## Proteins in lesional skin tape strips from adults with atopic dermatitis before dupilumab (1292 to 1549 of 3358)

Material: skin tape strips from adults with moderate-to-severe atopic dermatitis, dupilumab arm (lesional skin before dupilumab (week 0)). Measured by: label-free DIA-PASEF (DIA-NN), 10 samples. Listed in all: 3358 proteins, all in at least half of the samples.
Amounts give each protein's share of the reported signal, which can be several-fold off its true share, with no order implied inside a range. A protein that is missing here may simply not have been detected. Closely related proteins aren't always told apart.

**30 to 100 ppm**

• AADAC
• ACTL6A
• AGO2
• AIFM1
• AIMP1
• AK2
• AK4
• AKR1A1
• ALDH2
• ALOX12
• ALYREF
• ANKFY1
• ANP32B
• AP2A2
• AP3B1
• AP3D1
• APOM
• APPL1
• ARFGAP2
• ARFIP1
• ATP13A1
• ATP1B1
• ATP6V1F
• BAG3
• BAIAP2
• BBOX1
• BPNT1
• BUB3
• C1QB
• C1QBP
• C6
• C6orf132
• C8B
• CA1
• CA6
• CACYBP
• CAPN2
• CARS1
• CDC34
• CEACAM5
• CFI
• CGN
• CHMP1B
• CHP1
• CISD2
• CLEC3B
• CLUH
• CNN2
• COMMD5
• CORO1B
• CORO1C
• COX6B1
• CRIP1
• CSK
• CSNK1E
• CTBS
• CTNND1
• CTPS1
• CYB5A
• CYSRT1
• DBNL
• DDX39B
• DERA
• DGKA
• DHRS1
• DIP2B
• DKC1
• DOCK6
• DOCK9
• DPM1
• DYNC1LI2
• DYNLRB1
• EEA1
• EFTUD2
• EIF1AX
• EIF3J
• EIF4A3
• ELMOD1
• ELOB
• ELOVL7
• EMD
• ENDOD1
• ERAP1
• EWSR1
• EXOC2
• FAHD2A
• FARSA
• FBXO6
• FCGBP
• FKBP2
• FNTB
• FUBP1
• G3BP1
• GBE1
• GDE1
• GLG1
• GMPS
• GNA11
• GNPDA2
• GPC1
• GPX1
• GSTM3
• GTF2I
• H3C1/H3-3A/H3-4/…
• H6PD
• HGS
• HINT3
• HLA-C
• HLA-DPB1
• HNRNPAB
• HNRNPH1
• HNRNPL
• HNRNPR
• HRG
• HSD17B8
• HSPH1
• HUWE1
• HYI
• IDH2
• IGFALS
• IGLV3-25
• ILVBL
• IPO5
• IPO7
• ISOC1
• ITPKC
• ITPR2
• ITPR3
• ITPRID2
• KLC3
• KLK13
• KLKB1
• KRT13
• KRT38
• KRT82
• KTN1
• LIN7C
• LLGL2
• LMO7
• LRRC47
• LUC7L2
• LY6D
• LYN
• LYPLA2
• MAGT1
• MAP3K20
• MBOAT2
• MBOAT7
• MCEMP1
• MINDY3
• MOB2
• MOGS
• MPZL3
• MT-CO1
• MVD
• MYO18A
• MYO1C
• NDEL1
• NDUFB10
• NDUFS2
• NDUFS8
• NIF3L1
• NIPAL4
• NIPSNAP3A
• NMI
• NONO
• NOP58
• NPLOC4
• NPM1
• NUDT21
• NUP93
• NUP98
• OAS3
• OPLAH
• PABPN1
• PARP9
• PCYT1A
• PDCD10
• PFDN1
• PGM1
• PLB1
• PLCB3
• PPP4C
• PRKACA
• PRKAR2A
• PSME3
• PTBP3
• RAB22A
• RANGAP1
• RAP2B
• RBM14
• RNF170
• RPL21
• RPL32
• RPS24
• RTN4
• SACM1L
• SARG
• SBDS
• SCFD1
• SCP2
• SEC11C
• SEC13
• SERBP1
• SERPINB9
• SF3B1
• SHTN1
• SIRT2
• SKIC2
• SLC25A11
• SLC25A6
• SLC27A4
• SLC49A4
• SMPDL3A
• SNRPF
• SNU13
• SNX5
• SPPL2A
• SPTLC1
• SRCAP
• SRP54
• SRRM2
• SRXN1
• SSBP1
• STIM1
• STK24
• STOM
• STXBP2
• STXBP3
• TACC2
• TATDN1
• TEX264
• TJP1
• TMEM106B
• TMEM205
• TMT1A
• TMTC3
• TMX1
• TMX4
• TOM1
• TPP2
• TRIM28
• TSNAX
• TUT7
• TXNDC17
• U2SURP
• UAP1
• UBA6
• UGT1A7
• UQCRFS1
• USP14
• USP9X
• VPS29
• WARS1
• XPO1
• YBX3
• ZG16B
• ZNF185